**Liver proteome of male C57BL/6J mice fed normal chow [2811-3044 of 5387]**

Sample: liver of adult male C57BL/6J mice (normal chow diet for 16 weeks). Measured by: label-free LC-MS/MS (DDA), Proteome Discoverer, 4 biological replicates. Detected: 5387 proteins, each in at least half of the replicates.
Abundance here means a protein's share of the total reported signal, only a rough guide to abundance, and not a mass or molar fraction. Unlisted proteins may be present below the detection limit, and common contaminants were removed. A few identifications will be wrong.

gene	protein id	name	amount (ppm)	detected in
Naa25	Q8BWZ3	N-alpha-acetyltransferase 25, NatB auxiliary subunit	11	4/4
Mtres1	Q9CQF4	Mitochondrial transcription rescue factor 1	11	4/4
Nme3	Q9WV85	Nucleoside diphosphate kinase 3	11	4/4
Sil1	Q9EPK6	Nucleotide exchange factor SIL1	11	4/4
Prelp	Q8CAZ9	LRRNT domain-containing protein	11	4/4
Nop16	D3Z7M5	Nucleolar protein 16	11	4/4
Tmem38b	Q9DAV9	Trimeric intracellular cation channel type B	11	4/4
Tm9sf2	Q3TWB8	Transmembrane 9 superfamily member	11	4/4
Cdk5	P49615	Cyclin-dependent kinase 5	11	4/4
Arhgap5	P97393	Rho GTPase-activating protein 5	11	4/4
Ank1	Q0VGY9	Ank1 protein	10	4/4
Rilp	Q14AQ2	Rab interacting lysosomal protein	10	4/4
Ap2s1	P62743	AP-2 complex subunit sigma	10	4/4
Sod3	O88592	Superoxide dismutase	10	4/4
Lsm2	O35901	G7b alternative form	10	4/4
Bid	P70444	BH3-interacting domain death agonist	10	4/4
Pank1	Q8K4K6	Pantothenate kinase 1	10	4/4
Ccdc6	D3YZP9	Coiled-coil domain-containing protein 6	10	4/4
Ate1	A0A1L1SQ41	Arginyl-tRNA--protein transferase 1	10	4/4
Mrpl4	Q9DCU6	Large ribosomal subunit protein uL4m	10	4/4
Nectin2	Q3TZU9	Ig-like domain-containing protein	10	4/4
Acmsd	Q8R519	2-amino-3-carboxymuconate-6-semialdehyde decarboxylase	10	4/4
Dctn3	Q9Z0Y1	Dynactin subunit 3	10	4/4
Igkv6-17	P01633	Immunoglobulin kappa chain variable 6-17	10	4/4
Dtnb	O70585	Dystrobrevin beta	10	4/4
Rabggtb	P53612	Geranylgeranyl transferase type-2 subunit beta	10	4/4
Gga3	Q8BMI3	ADP-ribosylation factor-binding protein GGA3	10	4/4
Zyx	Q3TCR9	LIM zinc-binding domain-containing protein	10	4/4
Stx7	O70439	Syntaxin-7	10	4/4
COX1	A0A023J612	Cytochrome c oxidase subunit 1	10	4/4
Mrpl44	Q9CY73	Large ribosomal subunit protein mL44	10	4/4
Gbp9	Q8BTS3	Guanylate-binding protein 9	10	4/4
Man2b2	O54782	Epididymis-specific alpha-mannosidase	10	4/4
Mrpl45	Q9D0Q7	Large ribosomal subunit protein mL45	10	4/4
Eml4	F8WJ93	Echinoderm microtubule associated protein like 4	10	4/4
Prkab1	Q3U5I9	Association with the SNF1 complex (ASC) domain-containing protein	10	4/4
Isg15	Q4FJR9	G1p2 protein	10	3/4
Rex1bd	Q9CYZ6	Required for excision 1-B domain-containing protein	10	4/4
Naa35	Q6PHQ8	N-alpha-acetyltransferase 35, NatC auxiliary subunit	10	4/4
Pip4k2b	Q80XI4	Phosphatidylinositol 5-phosphate 4-kinase type-2 beta	10	4/4
Mlxipl	Q99MZ3	Carbohydrate-responsive element-binding protein	10	4/4
Lancl2	Q9JJK2	LanC-like protein 2	10	4/4
Slc27a4	Q91VE0	Long-chain fatty acid transport protein 4	10	4/4
Msmo1	Q9CRA4	Methylsterol monooxygenase 1	10	4/4
Pkp2	Q9CQ73	Plakophilin-2	10	4/4
Mrps36	Q9D6T9	Mitochondrial ribosomal protein S36	10	4/4
Cmtr1	Q9DBC3	Cap-specific mRNA (nucleoside-2'-O-)-methyltransferase 1	10	4/4
Gpx3	P46412	Glutathione peroxidase 3	10	4/4
Isca2	Q9DCB8	Iron-sulfur cluster assembly 2 homolog, mitochondrial	10	4/4
Rpl22l1	Q9D7S7	Ribosomal protein eL22-like 1	10	4/4
Cog3	E9QL65	Conserved oligomeric Golgi complex subunit 3	10	4/4
Lcmt1	A0A0U1RNF2	Leucine carboxyl methyltransferase 1	10	4/4
Dpysl3	E9PWE8	Dihydropyrimidinase-like 3	10	4/4
Lin7a	Q8JZS0	Protein lin-7 homolog A	10	4/4
A0A0D5ZY64	A0A0D5ZY64	IgE L chain kappa	10	4/4
Cyp7a1	A1L3S6	Cholesterol 7-alpha-monooxygenase	10	4/4
Prpsap2	Q5SWZ0	Prpsap2 protein	10	4/4
Abhd16a	Q9Z1Q2	Phosphatidylserine lipase ABHD16A	10	4/4
Vps25	Q9CQ80	Vacuolar protein-sorting-associated protein 25	9.9	4/4
Ap3m1	Q9JKC8	AP-3 complex subunit mu-1	9.9	4/4
Nucb2	P81117	Nucleobindin-2	9.9	4/4
Slc12a7	B9EIV8	Solute carrier family 12, member 7	9.9	4/4
Akap12	B2RRE0	A kinase (PRKA) anchor protein (Gravin) 12	9.9	4/4
Lmnb2	P21619	Lamin-B2	9.9	4/4
Arhgef7	Q9ES28	Rho guanine nucleotide exchange factor 7	9.9	4/4
Pld3	O35405	5'-3' exonuclease PLD3	9.9	4/4
Ube2h	P62257	Ubiquitin-conjugating enzyme E2 H	9.9	4/4
Atp1b3	P97370	Sodium/potassium-transporting ATPase subunit beta-3	9.9	4/4
Dhrsx	Q8VBZ0	Polyprenol dehydrogenase	9.9	4/4
Serpina10	Q8R121	Protein Z-dependent protease inhibitor	9.9	4/4
Snrpn	P63163	Small nuclear ribonucleoprotein-associated protein N	9.9	4/4
Gbp7	Q91Z40	Guanylate-binding protein 7	9.8	4/4
Atg4b	A0A0R4J065	Cysteine protease	9.8	4/4
Dnajc2	P54103	DnaJ homolog subfamily C member 2	9.8	4/4
C2cd2l	Q80X80	Phospholipid transfer protein C2CD2L	9.8	4/4
Mgam	A0A571BF69	Maltase-glucoamylase	9.8	4/4
Xiap	Q60989	E3 ubiquitin-protein ligase XIAP	9.8	4/4
Prcp	Q7TMR0	Lysosomal Pro-X carboxypeptidase	9.8	4/4
Pld4	Q8BG07	5'-3' exonuclease PLD4	9.7	4/4
Ppp1cc	P63087	Serine/threonine-protein phosphatase PP1-gamma catalytic subunit	9.7	4/4
Mrps18b	Q3TKB7	28S ribosomal protein S18b, mitochondrial	9.7	4/4
Hook1	Q8BIL5	Protein Hook homolog 1	9.7	4/4
Lamtor2	Q9JHS3	Ragulator complex protein LAMTOR2	9.7	4/4
Add3	Q8BJH2	Class II aldolase/adducin N-terminal domain-containing protein	9.7	4/4
Hnrnpr	Q3U8W9	RRM domain-containing protein	9.7	4/4
Alyref	O08583	THO complex subunit 4	9.7	4/4
Csrp3	Q545C7	LIM zinc-binding domain-containing protein	9.6	4/4
Lmnb1	P14733	Lamin-B1	9.6	4/4
Ipo9	Q91YE6	Importin-9	9.6	4/4
Gas2	P11862	Growth arrest-specific protein 2	9.6	4/4
Coa3	Q9D2R6	Cytochrome c oxidase assembly factor 3 homolog, mitochondrial	9.6	4/4
Chac2	Q9CQG1	Putative glutathione-specific gamma-glutamylcyclotransferase 2	9.6	4/4
Hectd3	Q3U487	E3 ubiquitin-protein ligase HECTD3	9.6	4/4
Nadsyn1	Q711T7	Glutamine-dependent NAD(+) synthetase	9.6	4/4
Rnf14	Q9JI90	E3 ubiquitin-protein ligase RNF14	9.6	4/4
Pnkp	G5E8N7	Polynucleotide kinase 3'- phosphatase	9.6	4/4
Rabl3	Q9D4V7	Rab-like protein 3	9.6	4/4
Cfhr4	E9Q8B5	Complement factor H-related 4	9.6	4/4
Hars2	Q99KK9	Histidine--tRNA ligase, mitochondrial	9.6	4/4
Sh3bgrl3	Q91VW3	SH3 domain-binding glutamic acid-rich-like protein 3	9.6	4/4
Iqsec1	E9PUA3	IQ motif and Sec7 domain 1	9.5	4/4
Zw10	O54692	Centromere/kinetochore protein zw10 homolog	9.5	4/4
Slc22a26	Q91WJ2	Solute carrier family 22 (organic cation transporter), member 26	9.5	4/4
Lamtor1	Q9CQ22	Ragulator complex protein LAMTOR1	9.5	4/4
Rabl6	Q5U3K5	Rab-like protein 6	9.5	4/4
Cyp17a1	P27786	Steroid 17-alpha-hydroxylase/17,20 lyase	9.5	4/4
Slc39a11	Q8BWY7	Zinc transporter ZIP11	9.5	4/4
Cd38	Q3UCS6	ADP-ribosyl cyclase/cyclic ADP-ribose hydrolase	9.5	4/4
Ndufaf4	Q9D1H6	NADH dehydrogenase [ubiquinone] 1 alpha subcomplex assembly factor 4	9.5	4/4
Timm23	Q9CXU4	Mitochondrial import inner membrane translocase subunit TIM23	9.4	4/4
Ptgs1	P22437	Prostaglandin G/H synthase 1	9.4	4/4
Dtd1	Q9DD18	D-aminoacyl-tRNA deacylase 1	9.4	4/4
Dnajb1	Q3TU79	J domain-containing protein	9.4	4/4
Tbc1d15	Q4TVN0	TBC1 domain family member 15	9.4	4/4
Nif3l1	Q9EQ80	NIF3-like protein 1	9.4	4/4
Ube4b	A0A5F8MP95	Ubiquitin conjugation factor E4	9.4	4/4
Ldlr	P35951	Low-density lipoprotein receptor	9.4	4/4
Iscu	D3Z7W0	Iron-sulfur cluster assembly enzyme	9.4	4/4
Mtss1	G3X9H7	MTSS I-BAR domain containing 1	9.3	4/4
Commd2	Q497T6	COMM domain containing 2	9.3	4/4
Dhodh	O35435	Dihydroorotate dehydrogenase (quinone), mitochondrial	9.3	4/4
Lnpep	Q8C129	Leucyl-cystinyl aminopeptidase	9.3	4/4
Wdr11	G5E8J3	WD repeat domain 11	9.3	4/4
Cox16	Q9CR63	Cytochrome c oxidase assembly protein COX16 homolog, mitochondrial	9.3	4/4
Syne2	Q6ZWQ0	Nesprin-2	9.3	4/4
Dctn5	Q3UK85	Dynactin subunit 5	9.3	4/4
Scfd2	Q3UPD0	Sec1 family domain-containing protein 2	9.3	4/4
Cnot9	Q9JKY0	CCR4-NOT transcription complex subunit 9	9.3	4/4
Gjb1	A0A654IEJ3	Gap junction protein	9.3	4/4
Abracl	C6EQJ5	Costars family protein ABRACL	9.3	4/4
Rnf40	Q3U319	E3 ubiquitin-protein ligase BRE1B	9.2	4/4
Pgam5	A1A4A7	Pgam5 protein	9.2	4/4
Gosr2	O35166	Golgi SNAP receptor complex member 2	9.2	4/4
Ubxn6	Q99PL6	UBX domain-containing protein 6	9.2	4/4
Snrpd2	P62317	Small nuclear ribonucleoprotein Sm D2	9.2	4/4
Septin10	A0A1W2P6J7	Septin	9.2	4/4
Msrb1	Q9JLC3	Methionine-R-sulfoxide reductase B1	9.1	4/4
Mrpl50	Q8VDT9	Large ribosomal subunit protein mL50	9.1	4/4
Plekho2	Q8K124	Pleckstrin homology domain-containing family O member 2	9.1	4/4
Pelo	Q3THL5	Protein pelota homolog	9.1	4/4
Ube2o	Q6ZPJ3	(E3-independent) E2 ubiquitin-conjugating enzyme UBE2O	9.1	4/4
Smarca5	Q91ZW3	SWI/SNF-related matrix-associated actin-dependent regulator of chromatin subfamily A member 5	9.1	4/4
Eif2b3	B1AUN2	Eukaryotic translation initiation factor 2B, subunit 3	9.1	4/4
Rpe	Q3UDM8	Ribulose-phosphate 3-epimerase	9.1	4/4
Mrpl19	Q9D338	Large ribosomal subunit protein bL19m	9.1	4/4
Lcat	Q9CW47	Phosphatidylcholine-sterol acyltransferase	9.1	4/4
Vps26c	O35075	Vacuolar protein sorting-associated protein 26C	9	4/4
Heatr3	Q3USC0	HEAT repeat-containing protein 3	9	4/4
Pafah1b3	Q3TJC2	SGNH hydrolase-type esterase domain-containing protein	9	4/4
Marchf5	A2RTC8	Membrane-associated ring finger (C3HC4) 5	9	4/4
Q91Z58	Q91Z58	Uncharacterized protein C6orf132 homolog	9	4/4
Rabgap1l	A6H6A9	Rab GTPase-activating protein 1-like	8.9	4/4
Nelfb	A0A5H1ZRL3	Negative elongation factor B	8.9	4/4
Trappc12	Q8K2L8	Trafficking protein particle complex subunit 12	8.9	4/4
Mrpl13	Q9D1P0	Large ribosomal subunit protein uL13m	8.9	4/4
Map2k4	Q543X6	Protein kinase domain-containing protein	8.9	4/4
Abcd1	P48410	ATP-binding cassette sub-family D member 1	8.9	4/4
Nat9	Q3UG98	Alpha/beta-tubulin-N-acetyltransferase 9	8.9	4/4
Lgals8	Q3U2W5	Galectin	8.8	4/4
Ctnnbl1	Q3UJX2	Beta-catenin-like protein 1 N-terminal domain-containing protein	8.8	4/4
Fgf1	Q6ZWS1	Multifunctional fusion protein	8.8	4/4
Stub1	Q9WUD1	E3 ubiquitin-protein ligase CHIP	8.8	4/4
Grsf1	Q8C5Q4	G-rich sequence factor 1	8.8	4/4
Snw1	A0A0B4J1E2	SNW domain-containing protein 1	8.8	4/4
Mcrip2	Q9CQB2	MAPK regulated corepressor interacting protein 2	8.8	4/4
Comtd1	Q8BIG7	Catechol O-methyltransferase domain-containing protein 1	8.8	4/4
Myo5b	G3X9Y9	Myosin VB	8.8	4/4
Gatad2a	E9QMN5	GATA zinc finger domain containing 2A	8.8	4/4
Rnf25	Q9QZR0	E3 ubiquitin-protein ligase RNF25	8.8	4/4
Uros	Q3UG55	uroporphyrinogen-III synthase	8.7	4/4
Ahcyl1	Q80SW1	S-adenosylhomocysteine hydrolase-like protein 1	8.7	4/4
Tatdn1	Q6P8M1	Deoxyribonuclease TATDN1	8.7	4/4
Slc20a2	Q80UP8	Sodium-dependent phosphate transporter 2	8.7	4/4
Mrpl15	Q9CPR5	Large ribosomal subunit protein uL15m	8.7	4/4
Syvn1	A0A0R4J1R1	Synovial apoptosis inhibitor 1, synoviolin	8.7	4/4
Higd1a	Q8R472	HIG1 domain family, member 1A	8.7	4/4
Pdzd8	B9EJ80	PDZ domain-containing protein 8	8.6	4/4
Itprid2	Q922B9	Protein ITPRID2	8.6	4/4
Cyp4b1	Q64462	Cytochrome P450 4B1	8.6	4/4
Cask	O70589	Peripheral plasma membrane protein CASK	8.6	4/4
Xrcc5	P27641	X-ray repair cross-complementing protein 5	8.6	4/4
Mrpl46	Q9EQI8	Large ribosomal subunit protein mL46	8.6	4/4
Pck2	A0A0R4J0G0	phosphoenolpyruvate carboxykinase (GTP)	8.6	4/4
Ppp1r12c	Q3UMT1	Protein phosphatase 1 regulatory subunit 12C	8.6	4/4
Arih2	Q3TK92	RBR-type E3 ubiquitin transferase	8.6	4/4
Itm2b	O89051	Integral membrane protein 2B	8.5	4/4
Pcna	P17918	Proliferating cell nuclear antigen	8.5	4/4
Parp14	B2RSI3	Poly [ADP-ribose] polymerase	8.5	4/4
Pin1	Q3UTI7	Peptidyl-prolyl cis-trans isomerase	8.5	4/4
Get4	Q9D1H7	Golgi to ER traffic protein 4 homolog	8.5	4/4
Otud6b	Q8K2H2	Deubiquitinase OTUD6B	8.5	4/4
Yes1	Q3TJI7	Tyrosine-protein kinase	8.5	4/4
Ptpn1	P35821	Tyrosine-protein phosphatase non-receptor type 1	8.5	4/4
Fkbp11	Q9D1M7	Peptidyl-prolyl cis-trans isomerase FKBP11	8.4	4/4
Abhd3	Q91ZH7	Phospholipase ABHD3	8.4	4/4
Clmn	B9EJ15	Calmin	8.4	4/4
2200002D01Rik	Q9D809	RIKEN cDNA 2200002D01 gene	8.4	4/4
Mcu	Q3UMR5	Calcium uniporter protein, mitochondrial	8.3	4/4
H1-3	P43277	Histone H1.3	8.3	4/4
Tstd1	E9PY03	Thiosulfate sulfurtransferase (rhodanese)-like domain containing 1	8.3	4/4
Clns1a	Q923F1	Methylosome subunit pICln	8.3	4/4
Synrg	V9GX40	Synergin, gamma	8.3	4/4
Rnf181	Q9CY62	E3 ubiquitin-protein ligase RNF181	8.3	4/4
Trmt10c	Q3UFY8	tRNA methyltransferase 10 homolog C	8.3	4/4
Trim14	Q14AR3	Tripartite motif-containing 14	8.3	4/4
Klc1	A0A5F8MPZ2	Kinesin light chain	8.3	4/4
Sptlc1	O35704	Serine palmitoyltransferase 1	8.3	4/4
Cavin1	O54724	Caveolae-associated protein 1	8.3	4/4
Gdap2	Q9DBL2	Ganglioside-induced differentiation-associated protein 2	8.3	4/4
Hcls1	P49710	Hematopoietic lineage cell-specific protein	8.3	4/4
Kras	P32883	GTPase KRas	8.3	4/4
Sdf4	Q61112	45 kDa calcium-binding protein	8.2	4/4
Pik3r1	P26450	Phosphatidylinositol 3-kinase regulatory subunit alpha	8.2	4/4
Brox	Q8K2Q7	BRO1 domain-containing protein BROX	8.2	4/4
Cul4b	A2A432	Cullin-4B	8.2	4/4
Luc7l	Q9CYI4	Putative RNA-binding protein Luc7-like 1	8.2	4/4
Mrpl58	Q8R035	Large ribosomal subunit protein mL62	8.2	4/4
Hk1	P17710	Hexokinase-1	8.2	4/4
Niban1	Q3UW53	Protein Niban 1	8.2	4/4
Nlrx1	Q3TL44	NLR family member X1	8.2	4/4
Gpld1	Q7TNZ4	Phosphatidylinositol-glycan-specific phospholipase D	8.2	4/4
Pde12	Q3TIU4	2',5'-phosphodiesterase 12	8.2	4/4
Depdc7	Q91WS7	DEP domain-containing protein 7	8.2	4/4
Ascc3	E9PZJ8	Activating signal cointegrator 1 complex subunit 3	8.2	4/4
Rab3gap1	Q80UJ7	Rab3 GTPase-activating protein catalytic subunit	8.1	4/4
Capg	Q3UJ44	Gelsolin-like domain-containing protein	8.1	4/4
Relch	E9QM90	RAB11 binding and LisH domain, coiled-coil and HEAT repeat containing	8.1	4/4
Arhgap35	B2RTN5	Glucocorticoid receptor DNA binding factor 1	8.1	4/4
Magi1	Q6RHR9	Membrane-associated guanylate kinase, WW and PDZ domain-containing protein 1	8.1	4/4
Rmnd1	Q8CI78	Required for meiotic nuclear division protein 1 homolog	8.1	4/4
Ppfibp2	G3X957	PTPRF interacting protein, binding protein 2 (liprin beta 2)	8.1	4/4
Isoc2b	Q9DCC7	Isochorismatase domain-containing protein 2B	8.1	4/4
Angptl3	Q3UEF5	Fibrinogen C-terminal domain-containing protein	8.1	4/4
Slc25a46	Q9CQS4	Mitochondrial outer membrane protein SLC25A46	8.1	4/4